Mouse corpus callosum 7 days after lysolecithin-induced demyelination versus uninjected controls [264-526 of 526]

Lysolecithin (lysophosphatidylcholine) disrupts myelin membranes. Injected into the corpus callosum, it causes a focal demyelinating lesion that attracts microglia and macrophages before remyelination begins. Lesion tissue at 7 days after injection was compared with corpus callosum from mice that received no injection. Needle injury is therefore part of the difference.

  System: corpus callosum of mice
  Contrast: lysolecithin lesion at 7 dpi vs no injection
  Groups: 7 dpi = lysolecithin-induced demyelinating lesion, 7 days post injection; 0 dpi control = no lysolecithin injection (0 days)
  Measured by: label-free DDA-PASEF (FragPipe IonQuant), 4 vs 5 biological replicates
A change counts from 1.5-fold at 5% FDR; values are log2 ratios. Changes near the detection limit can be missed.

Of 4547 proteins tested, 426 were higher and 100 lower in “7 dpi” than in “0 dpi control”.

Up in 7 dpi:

| gene name | protein name | log2 ratio | replicates agreeing |
| --- | --- | --- | --- |
| Crip1 | Cysteine-rich protein 1 | +1.3 | 4/4 |
| Ybx1 | Y-box-binding protein 1 | +1.3 | 4/4 |
| Mapk14 | Mitogen-activated protein kinase 14 | +1.3 | 4/4 |
| Dock9 | Dedicator of cytokinesis protein 9 | +1.3 | 4/4 |
| Stxbp2 | Syntaxin-binding protein 2 | +1.3 | 4/4 |
| H4c1 | Histone H4 | +1.3 | 4/4 |
| Rpl29 | Large ribosomal subunit protein eL29 | +1.3 | 4/4 |
| Myh9 | Myosin-9 | +1.3 | 4/4 |
| Rgs10 | Regulator of G-protein signaling 10 | +1.2 | 4/4 |
| Ostf1 | Osteoclast-stimulating factor 1 | +1.2 | 4/4 |
| Hmgb2 | High mobility group protein B2 | +1.2 | 4/4 |
| Npm1 | Nucleophosmin | +1.2 | 4/4 |
| Rps27l | Small ribosomal subunit protein eS27-like | +1.2 | 3/3 |
| Ptbp1 | Polypyrimidine tract-binding protein 1 | +1.2 | 4/4 |
| Vasp | Vasodilator-stimulated phosphoprotein | +1.2 | 4/4 |
| Uap1l1 | UDP-N-acetylhexosamine pyrophosphorylase-like protein 1 | +1.2 | 4/4 |
| Arrb2 | Beta-arrestin-2 | +1.2 | 4/4 |
| Cotl1 | Coactosin-like protein | +1.2 | 4/4 |
| Pcna | Proliferating cell nuclear antigen | +1.2 | 4/4 |
| P4ha1 | Prolyl 4-hydroxylase subunit alpha-1 | +1.2 | 4/4 |
| Samhd1 | Deoxynucleoside triphosphate triphosphohydrolase SAMHD1 | +1.2 | 4/4 |
| Acox3 | Peroxisomal acyl-coenzyme A oxidase 3 | +1.2 | 4/4 |
| Gpc1 | Glypican-1 | +1.2 | 4/4 |
| Anpep | Aminopeptidase N | +1.1 | 4/4 |
| Pnp | Purine nucleoside phosphorylase | +1.1 | 4/4 |
| Daglb | Diacylglycerol lipase-beta | +1.1 | 4/4 |
| Edc3 | Enhancer of mRNA-decapping protein 3 | +1.1 | 4/4 |
| Crybb1 | Beta-crystallin B1 | +1.1 | 4/4 |
| Snap23 | Synaptosomal-associated protein 23 | +1.1 | 4/4 |
| Gpr17 | Uracil nucleotide/cysteinyl leukotriene receptor | +1.1 | 3/3 |
| Nucb2 | Nucleobindin-2 | +1.1 | 4/4 |
| Cnn3 | Calponin-3 | +1.1 | 4/4 |
| Sdf2l1 | Stromal cell-derived factor 2-like protein 1 | +1.1 | 4/4 |
| Rps9 | Small ribosomal subunit protein uS4 | +1.1 | 4/4 |
| Chgb | Secretogranin-1 | +1.1 | 4/4 |
| Rpl19 | Large ribosomal subunit protein eL19 | +1.1 | 4/4 |
| Rcn2 | Reticulocalbin-2 | +1.1 | 4/4 |
| Acox1 | Peroxisomal acyl-coenzyme A oxidase 1 | +1.1 | 4/4 |
| Itgb1 | Integrin beta-1 | +1.1 | 4/4 |
| S100a6 | Protein S100-A6 | +1.0 | 4/4 |
| Nelfe | Negative elongation factor E | +1.0 | 4/4 |
| Mvp | Major vault protein | +1.0 | 4/4 |
| Jak1 | Tyrosine-protein kinase JAK1 | +1.0 | 4/4 |
| Tpp1 | Tripeptidyl-peptidase 1 | +1.0 | 4/4 |
| Scarb2 | Lysosome membrane protein 2 | +1.0 | 4/4 |
| Lpcat3 | Lysophospholipid acyltransferase 5 | +1.0 | 4/4 |
| Arsb | Arylsulfatase B | +1.0 | 4/4 |
| Scg5 | Neuroendocrine protein 7B2 | +1.0 | 4/4 |
| Pdia4 | Protein disulfide-isomerase A4 | +1.0 | 4/4 |
| Rps15a | Small ribosomal subunit protein uS8 | +1.0 | 4/4 |
| Sqor | Sulfide:quinone oxidoreductase, mitochondrial | +1.0 | 4/4 |
| Tpm4 | Tropomyosin alpha-4 chain | +1.0 | 4/4 |
| Tgm2 | Protein-glutamine gamma-glutamyltransferase 2 | +1.0 | 4/4 |
| Lmnb1 | Lamin-B1 | +1.0 | 4/4 |
| Sdf4 | 45 kDa calcium-binding protein | +1.0 | 4/4 |
| Aprt | Adenine phosphoribosyltransferase | +1.0 | 4/4 |
| Sipa1l1 | Signal-induced proliferation-associated 1-like protein 1 | +1.0 | 4/4 |
| Capza1 | F-actin-capping protein subunit alpha-1 | +1.0 | 4/4 |
| Ampd3 | AMP deaminase 3 | +1.0 | 4/4 |
| Rps11 | Small ribosomal subunit protein uS17 | +1.0 | 4/4 |
| Rpl10 | Large ribosomal subunit protein uL16 | +1.0 | 4/4 |
| Rasa3 | Ras GTPase-activating protein 3 | +1.0 | 4/4 |
| Tf | Serotransferrin | +1.0 | 4/4 |
| Fen1 | Flap endonuclease 1 | +1.0 | 4/4 |
| Ttr | Transthyretin | +1.0 | 4/4 |
| Hnrnpf | Heterogeneous nuclear ribonucleoprotein F | +1.0 | 4/4 |
| Plxnb2 | Plexin-B2 | +1.0 | 4/4 |
| Stk38 | Serine/threonine-protein kinase 38 | +1.0 | 4/4 |
| Clu | Clusterin | +1.0 | 4/4 |
| Plec | Plectin | +0.9 | 4/4 |
| Npc1 | NPC intracellular cholesterol transporter 1 | +0.9 | 4/4 |
| Ehd4 | EH domain-containing protein 4 | +0.9 | 4/4 |
| Psap | Prosaposin | +0.9 | 4/4 |
| Vcam1 | Vascular cell adhesion protein 1 | +0.9 | 4/4 |
| Hm13 | Signal peptide peptidase | +0.9 | 4/4 |
| Rps3a | Small ribosomal subunit protein eS1 | +0.9 | 4/4 |
| Farp1 | FERM, ARHGEF and pleckstrin domain-containing protein 1 | +0.9 | 4/4 |
| Crot | Peroxisomal carnitine O-octanoyltransferase | +0.9 | 4/4 |
| Plxdc2 | Plexin domain-containing protein 2 | +0.9 | 4/4 |
| Tmod1 | Tropomodulin-1 | +0.9 | 4/4 |
| Rpl17 | Large ribosomal subunit protein uL22 | +0.9 | 4/4 |
| Mgst1 | Microsomal glutathione S-transferase 1 | +0.9 | 4/4 |
| Wasf2 | Actin-binding protein WASF2 | +0.9 | 4/4 |
| Gfpt1 | Glutamine--fructose-6-phosphate aminotransferase [isomerizing] 1 | +0.9 | 4/4 |
| Ap3b1 | AP-3 complex subunit beta-1 | +0.9 | 4/4 |
| Scpep1 | Retinoid-inducible serine carboxypeptidase | +0.9 | 4/4 |
| Lamtor5 | Ragulator complex protein LAMTOR5 | +0.9 | 4/4 |
| Lrpap1 | Alpha-2-macroglobulin receptor-associated protein | +0.9 | 4/4 |
| Ezr | Ezrin | +0.9 | 4/4 |
| Stat3 | Signal transducer and activator of transcription 3 | +0.9 | 4/4 |
| Rbm3 | RNA-binding protein 3 | +0.9 | 4/4 |
| Irgm1 | Immunity-related GTPase family M protein 1 | +0.9 | 4/4 |
| Rbp1 | Retinol-binding protein 1 | +0.9 | 4/4 |
| Pygl | Glycogen phosphorylase, liver form | +0.9 | 4/4 |
| Ranbp2 | E3 SUMO-protein ligase RanBP2 | +0.9 | 4/4 |
| Lman1 | Protein ERGIC-53 | +0.9 | 4/4 |
| Clcn7 | H(+)/Cl(-) exchange transporter 7 | +0.8 | 4/4 |
| Pon2 | Serum paraoxonase/arylesterase 2 | +0.8 | 4/4 |
| Tmem175 | Endosomal/lysosomal proton channel TMEM175 | +0.8 | 4/4 |
| Rps14 | Small ribosomal subunit protein uS11 | +0.8 | 4/4 |
| Pcsk1n | ProSAAS | +0.8 | 4/4 |
| Fmr1 | Fragile X messenger ribonucleoprotein 1 | +0.8 | 2/2 |
| Ppt1 | Palmitoyl-protein thioesterase 1 | +0.8 | 4/4 |
| Amt | Aminomethyltransferase, mitochondrial | +0.8 | 4/4 |
| Sec61a1 | Protein transport protein Sec61 subunit alpha isoform 1 | +0.8 | 4/4 |
| Flnb | Filamin-B | +0.8 | 4/4 |
| Tor1aip1 | Torsin-1A-interacting protein 1 | +0.8 | 4/4 |
| Ctbs | Di-N-acetylchitobiase | +0.8 | 3/3 |
| Tmem43 | Transmembrane protein 43 | +0.8 | 4/4 |
| Erp29 | Endoplasmic reticulum resident protein 29 | +0.8 | 4/4 |
| Hdac1 | Histone deacetylase 1 | +0.8 | 4/4 |
| Necap2 | Adaptin ear-binding coat-associated protein 2 | +0.8 | 4/4 |
| Rps23 | Small ribosomal subunit protein uS12 | +0.8 | 4/4 |
| Acp2 | Lysosomal acid phosphatase | +0.8 | 4/4 |
| Pdia6 | Protein disulfide-isomerase A6 | +0.8 | 4/4 |
| Ssr1 | Translocon-associated protein subunit alpha | +0.8 | 4/4 |
| Sf3b6 | Splicing factor 3B subunit 6 | +0.8 | 2/2 |
| P4hb | Protein disulfide-isomerase | +0.8 | 4/4 |
| Aldh1l1 | Cytosolic 10-formyltetrahydrofolate dehydrogenase | +0.8 | 4/4 |
| Rps28 | Small ribosomal subunit protein eS28 | +0.8 | 4/4 |
| Cad | Multifunctional protein CAD | +0.8 | 4/4 |
| Cpe | Carboxypeptidase E | +0.8 | 4/4 |
| Gfra1 | GDNF family receptor alpha-1 | +0.8 | 4/4 |
| Enpp5 | Ectonucleotide pyrophosphatase/phosphodiesterase family member 5 | +0.8 | 4/4 |
| Spcs3 | Signal peptidase complex subunit 3 | +0.8 | 4/4 |
| Bag1 | BAG family molecular chaperone regulator 1 | +0.8 | 4/4 |
| Pcsk2 | Neuroendocrine convertase 2 | +0.8 | 4/4 |
| Creld2 | Protein disulfide isomerase Creld2 | +0.8 | 4/4 |
| Thrap3 | Thyroid hormone receptor-associated protein 3 | +0.8 | 4/4 |
| Pdia3 | Protein disulfide-isomerase A3 | +0.8 | 4/4 |
| Vgf | Neurosecretory protein VGF | +0.8 | 4/4 |
| Hapln4 | Hyaluronan and proteoglycan link protein 4 | +0.8 | 4/4 |
| Cbfb | Core-binding factor subunit beta | +0.8 | 3/3 |
| Vamp2 | Vesicle-associated membrane protein 2 | +0.8 | 4/4 |
| Prdx6 | Peroxiredoxin-6 | +0.8 | 4/4 |
| Slc12a9 | Solute carrier family 12 member 9 | +0.8 | 4/4 |
| Oat | Ornithine aminotransferase, mitochondrial | +0.8 | 4/4 |
| Vps41 | Vacuolar protein sorting-associated protein 41 homolog | +0.8 | 4/4 |
| Rps6 | Small ribosomal subunit protein eS6 | +0.8 | 4/4 |
| Prex2 | Phosphatidylinositol 3,4,5-trisphosphate-dependent Rac exchanger 2 protein | +0.8 | 4/4 |
| Rhoc | Rho-related GTP-binding protein RhoC | +0.7 | 4/4 |
| Gpt2 | Alanine aminotransferase 2 | +0.7 | 4/4 |
| Rps10 | Small ribosomal subunit protein eS10 | +0.7 | 4/4 |
| Scg3 | Secretogranin-3 | +0.7 | 4/4 |
| Txndc5 | Thioredoxin domain-containing protein 5 | +0.7 | 4/4 |
| Thbs4 | Thrombospondin-4 | +0.7 | 4/4 |
| Cpt1a | Carnitine O-palmitoyltransferase 1, liver isoform | +0.7 | 4/4 |
| Nup107 | Nuclear pore complex protein Nup107 | +0.7 | 4/4 |
| Dock7 | Dedicator of cytokinesis protein 7 | +0.7 | 4/4 |
| Ptpn12 | Tyrosine-protein phosphatase non-receptor type 12 | +0.7 | 4/4 |
| Lamtor3 | Ragulator complex protein LAMTOR3 | +0.7 | 4/4 |
| Srsf7 | Serine/arginine-rich splicing factor 7 | +0.7 | 4/4 |
| Gpx1 | Glutathione peroxidase 1 | +0.7 | 4/4 |
| Rps3 | Small ribosomal subunit protein uS3 | +0.7 | 4/4 |
| Calu | Calumenin | +0.7 | 4/4 |
| Lamtor1 | Ragulator complex protein LAMTOR1 | +0.7 | 4/4 |
| Bax | Apoptosis regulator BAX | +0.7 | 4/4 |
| Pla2g15 | Lysosomal phospholipase A and acyltransferase | +0.7 | 4/4 |
| Alg5 | Dolichyl-phosphate beta-glucosyltransferase | +0.7 | 3/3 |
| Rpl5 | Large ribosomal subunit protein uL18 | +0.7 | 4/4 |
| Myo5a | Unconventional myosin-Va | +0.7 | 4/4 |
| Tm9sf3 | Transmembrane 9 superfamily member 3 | +0.7 | 4/4 |
| Casp3 | Caspase-3 | +0.7 | 4/4 |
| Gpc4 | Glypican-4 | +0.7 | 4/4 |
| Tjp1 | Tight junction protein 1 | +0.7 | 4/4 |
| Rps24 | Small ribosomal subunit protein eS24 | +0.7 | 4/4 |
| Itm2b | Integral membrane protein 2B | +0.7 | 4/4 |
| Abca3 | Phospholipid-transporting ATPase ABCA3 | +0.7 | 4/4 |
| Adhfe1 | Hydroxyacid-oxoacid transhydrogenase, mitochondrial | +0.7 | 4/4 |
| Fkbp5 | Peptidyl-prolyl cis-trans isomerase FKBP5 | +0.7 | 4/4 |
| Adam9 | Disintegrin and metalloproteinase domain-containing protein 9 | +0.7 | 4/4 |
| Plcb3 | 1-phosphatidylinositol 4,5-bisphosphate phosphodiesterase beta-3 | +0.7 | 4/4 |
| Calr | Calreticulin | +0.7 | 4/4 |
| Cat | Catalase | +0.7 | 4/4 |
| Scg2 | Secretogranin-2 | +0.7 | 4/4 |
| Nek7 | Serine/threonine-protein kinase Nek7 | +0.7 | 4/4 |
| Niban2 | Protein Niban 2 | +0.7 | 4/4 |
| Mrps31 | Small ribosomal subunit protein mS31 | +0.7 | 4/4 |
| Acin1 | Apoptotic chromatin condensation inducer in the nucleus | +0.7 | 4/4 |
| Raver1 | Ribonucleoprotein PTB-binding 1 | +0.7 | 4/4 |
| Tmsb4x | Thymosin beta-4 | +0.7 | 4/4 |
| Acads | Short-chain specific acyl-CoA dehydrogenase, mitochondrial | +0.7 | 4/4 |
| Cybc1 | Cytochrome b-245 chaperone 1 | +0.7 | 4/4 |
| Cavin1 | Caveolae-associated protein 1 | +0.7 | 4/4 |
| Chga | Chromogranin-A | +0.7 | 4/4 |
| Gja1 | Gap junction alpha-1 protein | +0.7 | 4/4 |
| Actn1 | Alpha-actinin-1 | +0.7 | 4/4 |
| Snu13 | NHP2-like protein 1 | +0.7 | 4/4 |
| Clcn6 | H(+)/Cl(-) exchange transporter 6 | +0.7 | 4/4 |
| Gns | N-acetylglucosamine-6-sulfatase | +0.7 | 4/4 |
| Tmem50b | Transmembrane protein 50B | +0.7 | 3/3 |
| Abcd3 | ATP-binding cassette sub-family D member 3 | +0.7 | 4/4 |
| Msi1 | RNA-binding protein Musashi homolog 1 | +0.7 | 4/4 |
| Anxa5 | Annexin A5 | +0.7 | 4/4 |
| Txndc12 | Thioredoxin domain-containing protein 12 | +0.7 | 4/4 |
| Hspa5 | Endoplasmic reticulum chaperone BiP | +0.7 | 4/4 |
| Erh | Enhancer of rudimentary homolog | +0.7 | 4/4 |
| Ptprn | Receptor-type tyrosine-protein phosphatase-like N | +0.7 | 4/4 |
| Prex1 | Phosphatidylinositol 3,4,5-trisphosphate-dependent Rac exchanger 1 protein | +0.7 | 4/4 |
| Lims1 | LIM and senescent cell antigen-like-containing domain protein 1 | +0.7 | 4/4 |
| Fmn2 | Formin-2 | +0.7 | 4/4 |
| Rps20 | Small ribosomal subunit protein uS10 | +0.7 | 4/4 |
| Mob1b | MOB kinase activator 1B | +0.7 | 4/4 |
| Galnt2 | Polypeptide N-acetylgalactosaminyltransferase 2 | +0.7 | 4/4 |
| Abhd12 | Lysophosphatidylserine lipase ABHD12 | +0.7 | 4/4 |
| Kif13a | Kinesin-like protein KIF13A | +0.7 | 4/4 |
| Hsp90b1 | Endoplasmin | +0.7 | 4/4 |
| Lnpep | Leucyl-cystinyl aminopeptidase | +0.7 | 4/4 |
| Kpna2 | Importin subunit alpha-1 | +0.7 | 4/4 |
| Plgrkt | Plasminogen receptor (KT) | +0.7 | 4/4 |
| Fkbp15 | FK506-binding protein 15 | +0.7 | 4/4 |
| Cyb5r3 | NADH-cytochrome b5 reductase 3 | +0.7 | 4/4 |
| Pam | Peptidyl-glycine alpha-amidating monooxygenase | +0.7 | 4/4 |
| Lrp1 | Prolow-density lipoprotein receptor-related protein 1 | +0.7 | 4/4 |
| Syt11 | Synaptotagmin-11 | +0.7 | 4/4 |
| Evl | Ena/VASP-like protein | +0.6 | 4/4 |
| Mrpl37 | Large ribosomal subunit protein mL37 | +0.6 | 4/4 |
| Itm2c | Integral membrane protein 2C | +0.6 | 4/4 |
| Dhfr | Dihydrofolate reductase | +0.6 | 4/4 |
| Sec23b | Protein transport protein Sec23B | +0.6 | 4/4 |
| Ppib | Peptidyl-prolyl cis-trans isomerase B | +0.6 | 4/4 |
| Rbm8a | RNA-binding protein 8A | +0.6 | 4/4 |
| Ablim1 | Actin-binding LIM protein 1 | +0.6 | 4/4 |
| Ssr4 | Translocon-associated protein subunit delta | +0.6 | 4/4 |
| Asah1 | Acid ceramidase | +0.6 | 4/4 |
| Rpl11 | Large ribosomal subunit protein uL5 | +0.6 | 4/4 |
| Actl6a | Actin-like protein 6A | +0.6 | 4/4 |
| Mprip | Myosin phosphatase Rho-interacting protein | +0.6 | 4/4 |
| Slc12a4 | Solute carrier family 12 member 4 | +0.6 | 3/3 |
| Pip4p2 | Type 2 phosphatidylinositol 4,5-bisphosphate 4-phosphatase | +0.6 | 4/4 |
| Shmt2 | Serine hydroxymethyltransferase, mitochondrial | +0.6 | 4/4 |
| Serinc1 | Serine incorporator 1 | +0.6 | 4/4 |
| Vamp1 | Vesicle-associated membrane protein 1 | +0.6 | 4/4 |
| Stx8 | Syntaxin-8 | +0.6 | 4/4 |
| Amdhd2 | N-acetylglucosamine-6-phosphate deacetylase | +0.6 | 4/4 |
| Rps5 | Small ribosomal subunit protein uS7 | +0.6 | 4/4 |
| Stt3a | Dolichyl-diphosphooligosaccharide--protein glycosyltransferase subunit STT3A | +0.6 | 4/4 |
| Ptpn1 | Tyrosine-protein phosphatase non-receptor type 1 | +0.6 | 4/4 |
| Myo6 | Unconventional myosin-VI | +0.6 | 4/4 |
| Rassf2 | Ras association domain-containing protein 2 | +0.6 | 4/4 |
| Lmbrd1 | Lysosomal cobalamin transport escort protein LMBD1 | +0.6 | 4/4 |
| Hsd17b4 | Peroxisomal multifunctional enzyme type 2 | +0.6 | 4/4 |
| Disp2 | Protein dispatched homolog 2 | +0.6 | 2/2 |
| Acadvl | Very long-chain specific acyl-CoA dehydrogenase, mitochondrial | +0.6 | 4/4 |
| Lpcat1 | Lysophosphatidylcholine acyltransferase 1 | +0.6 | 4/4 |
| Umps | Uridine 5'-monophosphate synthase | +0.6 | 4/4 |
| Esyt1 | Extended synaptotagmin-1 | +0.6 | 4/4 |
| Ech1 | Delta(3,5)-Delta(2,4)-dienoyl-CoA isomerase, mitochondrial | +0.6 | 4/4 |
| Inppl1 | Phosphatidylinositol 3,4,5-trisphosphate 5-phosphatase 2 | +0.6 | 4/4 |
| Fabp5 | Fatty acid-binding protein 5 | +0.6 | 4/4 |
| Vwa5a | von Willebrand factor A domain-containing protein 5A | +0.6 | 4/4 |
| Cst3 | Cystatin-C | +0.6 | 4/4 |
| Golph3l | Golgi phosphoprotein 3-like | +0.6 | 4/4 |
| Dglucy | D-glutamate cyclase, mitochondrial | +0.6 | 4/4 |
| Cpne3 | Copine-3 | +0.6 | 4/4 |
| Ide | Insulin-degrading enzyme | +0.6 | 4/4 |
| Rps12 | Small ribosomal subunit protein eS12 | +0.6 | 4/4 |
| Cttnbp2nl | CTTNBP2 N-terminal-like protein | +0.6 | 4/4 |
| Ddx3x | ATP-dependent RNA helicase DDX3X | +0.6 | 4/4 |
| Dpp7 | Dipeptidyl peptidase 2 | +0.6 | 4/4 |
| Snx9 | Sorting nexin-9 | +0.6 | 4/4 |
| Ephx1 | Epoxide hydrolase 1 | +0.6 | 4/4 |
| Ankrd44 | Serine/threonine-protein phosphatase 6 regulatory ankyrin repeat subunit B | +0.6 | 4/4 |